== ADP/ATP translocase (VIT_13s0064g01050), Vitis vinifera [F6HBF2] ==

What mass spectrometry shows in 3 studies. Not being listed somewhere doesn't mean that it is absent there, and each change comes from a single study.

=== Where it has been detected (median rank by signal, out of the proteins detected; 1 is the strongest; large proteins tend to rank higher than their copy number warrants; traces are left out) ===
- leaf petiole (Vitis vinifera with Grapevine red blotch virus) — rank 39 of 4000 (1 study)
- leaf petiole — rank 47 of 3900 (1 study)
- young leaf (Vitis vinifera with Grapevine red blotch virus) — rank 77 of 2400 (1 study)
- young leaf — rank 85 of 2400 (1 study)
- leaf (Vitis vinifera with Grapevine red blotch virus) — rank 97 of 3000 (1 study)
- leaf — rank 120 of 2900 (1 study)
- berry skin — rank 150 of 1000 (1 study)
- berry skin (Vitis vinifera with Vitis labrusca) — rank 140 of 820 (1 study)
- berry skin (Vitis vinifera with Vitis berlandieri with Vitis riparia) — rank 180 of 1000 (1 study)
- berry mesocarp — rank 270 of 1400 (1 study)

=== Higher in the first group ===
- post-veraison vs pre-veraison — berry mesocarp of Niagara Rosada grapevine — 2.5× (n=3)
- post-veraison vs veraison — berry mesocarp of Niagara Rosada grapevine — 2.1× (n=3)